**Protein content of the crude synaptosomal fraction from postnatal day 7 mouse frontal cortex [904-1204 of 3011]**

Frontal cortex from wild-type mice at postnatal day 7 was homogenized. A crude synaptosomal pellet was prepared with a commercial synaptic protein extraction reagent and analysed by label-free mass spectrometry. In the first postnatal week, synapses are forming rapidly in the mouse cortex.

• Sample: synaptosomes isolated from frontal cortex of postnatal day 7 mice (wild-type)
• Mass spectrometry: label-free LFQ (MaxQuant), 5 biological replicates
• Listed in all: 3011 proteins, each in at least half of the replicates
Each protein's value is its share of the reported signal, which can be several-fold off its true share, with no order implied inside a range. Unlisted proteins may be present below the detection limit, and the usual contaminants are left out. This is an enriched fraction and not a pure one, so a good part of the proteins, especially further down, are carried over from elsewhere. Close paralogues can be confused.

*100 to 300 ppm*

| Gene | Protein |
| --- | --- |
| Aak1 | AP2-associated protein kinase 1 |
| Abce1 | ATP-binding cassette sub-family E member 1 |
| Ablim1 | Actin-binding LIM protein 1 |
| Acad9 | Complex I assembly factor ACAD9, mitochondrial |
| Acadl | Long-chain specific acyl-CoA dehydrogenase, mitochondrial |
| Acsl3 | Fatty acid CoA ligase Acsl3 |
| Acsl4 | Long-chain-fatty-acid--CoA ligase 4 |
| Acsl6 | Long-chain-fatty-acid--CoA ligase 6 |
| Actr3b | Actin-related protein 3B |
| Adap1 | ArfGAP with dual PH domains 1 |
| Adprh | ADP-ribosylhydrolase ARH1 |
| Adss2 | Adenylosuccinate synthetase isozyme 2 |
| Ahcyl1 | S-adenosylhomocysteine hydrolase-like protein 1 |
| Akap5 | A-kinase anchor protein 5 |
| Aldh7a1 | Alpha-aminoadipic semialdehyde dehydrogenase |
| Ap1m1 | AP-1 complex subunit mu-1 |
| Ap3b2 | AP-3 complex subunit beta-2 |
| Apba1 | Amyloid-beta A4 precursor protein-binding family A member 1 |
| Appl1 | DCC-interacting protein 13-alpha |
| Aprt | Adenine phosphoribosyltransferase |
| Aqp4 | Aquaporin-4 |
| Arf5 | ADP-ribosylation factor 5 |
| Arhgap1 | Rho GTPase-activating protein 1 |
| Arhgap32 | Rho GTPase-activating protein 32 |
| Arhgef7 | Rho guanine nucleotide exchange factor 7 |
| Armc6 | Armadillo repeat-containing protein 6 |
| Arpp19 | cAMP-regulated phosphoprotein 19 |
| Arrb1 | Beta-arrestin-1 |
| Asrgl1 | Isoaspartyl peptidase/L-asparaginase |
| Atad3a | ATPase family AAA domain-containing protein 3A |
| Atcay | Caytaxin |
| Atic | Bifunctional purine biosynthesis protein ATIC |
| Atl1 | Atlastin-1 |
| Atp2b4 | Calcium-transporting ATPase |
| Atp6v1c1 | V-type proton ATPase subunit C 1 |
| Bag6 | Large proline-rich protein BAG6 |
| Baiap2 | BAR/IMD domain-containing adapter protein 2 |
| Bcan | Brevican core protein |
| Bckdha | 2-oxoisovalerate dehydrogenase subunit alpha, mitochondrial |
| Bpnt1 | 3'(2'),5'-bisphosphate nucleotidase 1 |
| Bri3bp | BRI3-binding protein |
| Cacna2d1 | Voltage-dependent calcium channel subunit alpha-2/delta-1 |
| Cadps | Calcium-dependent secretion activator 1 |
| Camsap3 | Calmodulin-regulated spectrin-associated protein 3 |
| Capn5 | Calpain-5 |
| Capns1 | Calpain small subunit 1 |
| Capza1 | F-actin-capping protein subunit alpha-1 |
| Cask | Peripheral plasma membrane protein CASK |
| Caskin1 | Caskin-1 |
| Ccdc88a | Girdin |
| Cd81 | CD81 antigen |
| Cdc37 | Hsp90 co-chaperone Cdc37 |
| Cdk5 | Cyclin-dependent kinase 5 |
| Cep170b | Centrosomal protein of 170 kDa protein B |
| Chchd3 | MICOS complex subunit Mic19 |
| Chordc1 | Cysteine and histidine-rich domain-containing protein 1 |
| Cirbp | Cold-inducible RNA-binding protein |
| Cndp2 | Cytosolic non-specific dipeptidase |
| Copa | Coatomer subunit alpha |
| Copb1 | Coatomer subunit beta |
| Cops3 | COP9 signalosome complex subunit 3 |
| Cox5b | Cytochrome c oxidase subunit 5B, mitochondrial |
| Cpe | Carboxypeptidase E |
| Cpne5 | Copine-5 |
| Cpne6 | Copine-6 |
| Crk | Adapter molecule crk |
| Csde1 | Cold shock domain-containing protein E1 |
| Csrp1 | Cysteine and glycine-rich protein 1 |
| Ctnnd1 | Catenin delta-1 |
| Ctnnd2 | Catenin delta-2 |
| Cyp51a1 | Lanosterol 14-alpha demethylase |
| Dazap1 | DAZ-associated protein 1 |
| Dhcr7 | 7-dehydrocholesterol reductase |
| Dhrs1 | Dehydrogenase/reductase SDR family member 1 |
| Diras2 | GTP-binding protein Di-Ras2 |
| Dlg3 | Disks large homolog 3 |
| Dlg4 | Disks large homolog 4 |
| Dlgap4 | Disks large-associated protein 4 |
| Dmtn | Dematin |
| Dnajb11 | DnaJ homolog subfamily B member 11 |
| Dnm3 | Dynamin-3 |
| Dnpep | Aspartyl aminopeptidase |
| Doc2a | Double C2-like domain-containing protein alpha |
| Dpp3 | Dipeptidyl peptidase 3 |
| Edf1 | Endothelial differentiation-related factor 1 |
| Eif2s3x | Eukaryotic translation initiation factor 2 subunit 3, X-linked |
| Eif3a | Eukaryotic translation initiation factor 3 subunit A |
| Eif3b | Eukaryotic translation initiation factor 3 subunit B |
| Eif3d | Eukaryotic translation initiation factor 3 subunit D |
| Eif3e | Eukaryotic translation initiation factor 3 subunit E |
| Eif3f | Eukaryotic translation initiation factor 3 subunit F |
| Eif3g | Eukaryotic translation initiation factor 3 subunit G |
| Eif3h | Eukaryotic translation initiation factor 3 subunit H |
| Eif3i | Eukaryotic translation initiation factor 3 subunit I |
| Elavl2 | ELAV-like protein 2 |
| Elavl3 | ELAV-like protein 3 |
| Emc1 | ER membrane protein complex subunit 1 |
| Epm2aip1 | EPM2A-interacting protein 1 |
| Ergic1 | Endoplasmic reticulum-Golgi intermediate compartment protein 1 |
| Etf1 | Eukaryotic peptide chain release factor subunit 1 |
| Etfb | Electron transfer flavoprotein subunit beta |
| Evl | Ena/VASP-like protein |
| Exoc2 | Exocyst complex component 2 |
| Exog | Nuclease EXOG, mitochondrial |
| Fam171a2 | Protein FAM171A2 |
| Farsb | Phenylalanine--tRNA ligase beta subunit |
| Fkbp2 | Peptidyl-prolyl cis-trans isomerase FKBP2 |
| Fkbp4 | Peptidyl-prolyl cis-trans isomerase FKBP4 |
| Flot2 | Flotillin-2 |
| Fmnl2 | Formin-like protein 2 |
| Frmd4a | FERM domain-containing protein 4A |
| Fsd1 | Fibronectin type III and SPRY domain-containing protein 1 |
| Fsd1l | FSD1-like protein |
| Ftl1 | Ferritin light chain 1 |
| Gabbr1 | Gamma-aminobutyric acid type B receptor subunit 1 |
| Gas7 | Growth arrest-specific protein 7 |
| Glg1 | Golgi apparatus protein 1 |
| Glo1 | Lactoylglutathione lyase |
| Gna13 | Guanine nucleotide-binding protein subunit alpha-13 |
| Gnaz | Guanine nucleotide-binding protein G(z) subunit alpha |
| Gnb5 | Guanine nucleotide-binding protein subunit beta-5 |
| Gphn | Gephyrin |
| Grin2b | Glutamate receptor ionotropic, NMDA 2B |
| Grm5 | Metabotropic glutamate receptor 5 |
| Gsr | Glutathione reductase, mitochondrial |
| Gstm5 | Glutathione S-transferase Mu 5 |
| Gsto1 | Glutathione S-transferase omega-1 |
| Guk1 | Guanylate kinase |
| Hars1 | Histidine--tRNA ligase, cytoplasmic |
| Hdlbp | Vigilin |
| Hgs | Hepatocyte growth factor-regulated tyrosine kinase substrate |
| Hmox2 | Heme oxygenase 2 |
| Homer1 | Homer protein homolog 1 |
| Iglon5 | IgLON family member 5 |
| Igsf21 | Immunoglobulin superfamily member 21 |
| Igsf3 | Immunoglobulin superfamily member 3 |
| Igsf8 | Immunoglobulin superfamily member 8 |
| Irgq | Immunity-related GTPase family Q protein |
| Isoc1 | Isochorismatase domain-containing protein 1 |
| Itfg1 | T-cell immunomodulatory protein |
| Itpa | Inosine triphosphate pyrophosphatase |
| Ivd | Isovaleryl-CoA dehydrogenase, mitochondrial |
| Kars1 | Lysine--tRNA ligase |
| Khsrp | Far upstream element-binding protein 2 |
| Kiaa1549 | UPF0606 protein KIAA1549 |
| Kif5b | Kinesin-1 heavy chain |
| Kpna3 | Importin subunit alpha-4 |
| Kpna4 | Importin subunit alpha-3 |
| Lancl1 | Glutathione S-transferase LANCL1 |
| Lingo1 | Leucine-rich repeat and immunoglobulin-like domain-containing nogo receptor-interacting protein 1 |
| Lonp1 | Lon protease homolog, mitochondrial |
| Lrpap1 | Alpha-2-macroglobulin receptor-associated protein |
| Lrrc4b | Leucine-rich repeat-containing protein 4B |
| Lsm14b | Protein LSM14 homolog B |
| Lypla2 | Acyl-protein thioesterase 2 |
| Mal2 | Protein MAL2 |
| Map2k2 | Dual specificity mitogen-activated protein kinase kinase 2 |
| Mark3 | MAP/microtubule affinity-regulating kinase 3 |
| Mars1 | Methionine--tRNA ligase, cytoplasmic |
| Mcu | Calcium uniporter protein, mitochondrial |
| Mob4 | MOB-like protein phocein |
| Mras | Ras-related protein M-Ras |
| Mtcl3 | Microtubule cross-linking factor 3 |
| Mthfd1 | C-1-tetrahydrofolate synthase, cytoplasmic |
| Mtpn | Myotrophin |
| Mvd | Diphosphomevalonate decarboxylase |
| Myo18a | Unconventional myosin-XVIIIa |
| Naxd | ATP-dependent (S)-NAD(P)H-hydrate dehydratase |
| Nceh1 | Neutral cholesterol ester hydrolase 1 |
| Nckap1 | Nck-associated protein 1 |
| Ndufa5 | NADH dehydrogenase [ubiquinone] 1 alpha subcomplex subunit 5 |
| Ndufb7 | NADH dehydrogenase [ubiquinone] 1 beta subcomplex subunit 7 |
| Nectin1 | Nectin-1 |
| Nedd8 | Ubiquitin-like protein NEDD8 |
| Nipsnap3b | Protein NipSnap homolog 3B |
| Nomo1 | BOS complex subunit NOMO1 |
| Nono | Non-POU domain-containing octamer-binding protein |
| Nova2 | RNA-binding protein Nova-2 |
| Nsg2 | Neuronal vesicle trafficking-associated protein 2 |
| Nt5c | 5'(3')-deoxyribonucleotidase, cytosolic type |
| Oga | Protein O-GlcNAcase |
| Ogdhl | 2-oxoglutarate dehydrogenase-like, mitochondrial |
| Pak1 | Serine/threonine-protein kinase PAK 1 |
| Panx1 | Pannexin-1 |
| Pc | Pyruvate carboxylase, mitochondrial |
| Pccb | Propionyl-CoA carboxylase beta chain, mitochondrial |
| Pclo | Protein piccolo |
| Pcp4 | Calmodulin regulator protein PCP4 |
| Pdxp | Chronophin |
| Pfdn2 | Prefoldin subunit 2 |
| Pfkl | ATP-dependent 6-phosphofructokinase, liver type |
| Pgam5 | Serine/threonine-protein phosphatase PGAM5, mitochondrial |
| Phf24 | PHD finger protein 24 |
| Pip5k1c | Phosphatidylinositol 4-phosphate 5-kinase type-1 gamma |
| Plpp3 | Phospholipid phosphatase 3 |
| Plppr2 | Phospholipid phosphatase-related protein type 2 |
| Plxna2 | Plexin-A2 |
| Plxna4 | Plexin-A4 |
| Plxnb2 | Plexin-B2 |
| Plxnd1 | Plexin-D1 |
| Por | NADPH--cytochrome P450 reductase |
| Ppme1 | Protein phosphatase methylesterase 1 |
| Ppp1r7 | Protein phosphatase 1 regulatory subunit 7 |
| Ppp2r5e | Serine/threonine-protein phosphatase 2A 56 kDa regulatory subunit epsilon isoform |
| Prex1 | Phosphatidylinositol 3,4,5-trisphosphate-dependent Rac exchanger 1 protein |
| Prkar1a | cAMP-dependent protein kinase type I-alpha regulatory subunit |
| Prkar2a | cAMP-dependent protein kinase type II-alpha regulatory subunit |
| Prkcb | Protein kinase C beta type |
| Prkcsh | Glucosidase 2 subunit beta |
| Prpf19 | Pre-mRNA-processing factor 19 |
| Prpsap1 | Phosphoribosyl pyrophosphate synthase-associated protein 1 |
| Prrt1 | Proline-rich transmembrane protein 1 |
| Prxl2a | Peroxiredoxin-like 2A |
| Psma3 | Proteasome subunit alpha type-3 |
| Psmc5 | 26S proteasome regulatory subunit 8 |
| Psmd12 | 26S proteasome non-ATPase regulatory subunit 12 |
| Psmd13 | 26S proteasome non-ATPase regulatory subunit 13 |
| Psmd14 | 26S proteasome non-ATPase regulatory subunit 14 |
| Psmd3 | 26S proteasome non-ATPase regulatory subunit 3 |
| Psmd7 | 26S proteasome non-ATPase regulatory subunit 7 |
| Pspc1 | Paraspeckle component 1 |
| Ptbp2 | Polypyrimidine tract-binding protein 2 |
| Ptges2 | Prostaglandin E synthase 2 |
| Ptpa | Serine/threonine-protein phosphatase 2A activator |
| Ptprs | Receptor-type tyrosine-protein phosphatase S |
| Qdpr | Dihydropteridine reductase |
| Rab12 | Ras-related protein Rab-12 |
| Rars1 | Arginine--tRNA ligase, cytoplasmic |
| Rcn2 | Reticulocalbin-2 |
| Rdh11 | Retinol dehydrogenase 11 |
| Reep1 | Receptor expression-enhancing protein 1 |
| Reep2 | Receptor expression-enhancing protein 2 |
| Reep5 | Receptor expression-enhancing protein 5 |
| Romo1 | Reactive oxygen species modulator 1 |
| Rpl37a | Large ribosomal subunit protein eL43 |
| Rps15 | Small ribosomal subunit protein uS19 |
| Rrbp1 | Ribosome-binding protein 1 |
| Samm50 | Sorting and assembly machinery component 50 homolog |
| Sar1a | Small COPII coat GTPase SAR1A |
| Sarm1 | NAD(+) hydrolase SARM1 |
| Scamp3 | Secretory carrier-associated membrane protein 3 |
| Scarb2 | Lysosome membrane protein 2 |
| Sec22b | Vesicle-trafficking protein SEC22b |
| Sema7a | Semaphorin-7A |
| Sfxn5 | Sideroflexin-5 |
| Sgip1 | SH3-containing GRB2-like protein 3-interacting protein 1 |
| Sgta | Small glutamine-rich tetratricopeptide repeat-containing protein alpha |
| Sh3glb1 | Endophilin-B1 |
| Skp1 | S-phase kinase-associated protein 1 |
| Slc17a6 | Vesicular glutamate transporter 2 |
| Slc25a20 | Mitochondrial carnitine/acylcarnitine carrier protein |
| Slc2a3 | Solute carrier family 2, facilitated glucose transporter member 3 |
| Slc7a5 | Large neutral amino acids transporter small subunit 1 |
| Slc8a2 | Sodium/calcium exchanger 2 |
| Snap29 | Synaptosomal-associated protein 29 |
| Snrpd3 | Small nuclear ribonucleoprotein Sm D3 |
| Snx27 | Sorting nexin-27 |
| Sort1 | Sortilin |
| Spr | Sepiapterin reductase |
| Sri | Sorcin |
| Ssb | Lupus La protein homolog |
| Ssr1 | Translocon-associated protein subunit alpha |
| Stam | Signal transducing adapter molecule 1 |
| Stmn3 | Stathmin-3 |
| Stoml2 | Stomatin-like protein 2, mitochondrial |
| Stub1 | E3 ubiquitin-protein ligase CHIP |
| Sugt1 | Protein SGT1 homolog |
| Sv2a | Synaptic vesicle glycoprotein 2A |
| Tardbp | TAR DNA-binding protein 43 |
| Tbc1d24 | TBC1 domain family member 24 |
| Tcea1 | Transcription elongation factor A protein 1 |
| Them4 | Acyl-coenzyme A thioesterase THEM4 |
| Thop1 | Thimet oligopeptidase |
| Timm22 | Mitochondrial import inner membrane translocase subunit Tim22 |
| Timm23 | Mitochondrial import inner membrane translocase subunit Tim23 |
| Tm9sf3 | Transmembrane 9 superfamily member 3 |
| Tmed10 | Transmembrane emp24 domain-containing protein 10 |
| Tmeff1 | Tomoregulin-1 |
| Tmem11 | Transmembrane protein 11, mitochondrial |
| Tmem132b | Transmembrane protein 132B |
| Tmsb10 | Thymosin beta-10 |
| Tmx2 | Thioredoxin-related transmembrane protein 2 |
| Tmx4 | Thioredoxin-related transmembrane protein 4 |
| Trap1 | Heat shock protein 75 kDa, mitochondrial |
| Trim3 | Tripartite motif-containing protein 3 |
| Trim67 | Tripartite motif-containing protein 67 |
| Tsn | Translin |
| Tst | Thiosulfate sulfurtransferase |
| Twf2 | Twinfilin-2 |
| Ube2k | Ubiquitin-conjugating enzyme E2 K |
| Ubr4 | E3 ubiquitin-protein ligase UBR4 |
| Ugp2 | UTP--glucose-1-phosphate uridylyltransferase |
| Uqcrh | Cytochrome b-c1 complex subunit 6, mitochondrial |
| Uso1 | General vesicular transport factor p115 |
| Vps18 | Vacuolar protein sorting-associated protein 18 homolog |
| Wdr7 | WD repeat-containing protein 7 |
| Wnk2 | Serine/threonine-protein kinase WNK2 |
| Xkr4 | XK-related protein 4 |
| Yars1 | Tyrosine--tRNA ligase, cytoplasmic |
| Ybx3 | Y-box-binding protein 3 |
| Zbtb18 | Zinc finger and BTB domain-containing protein 18 |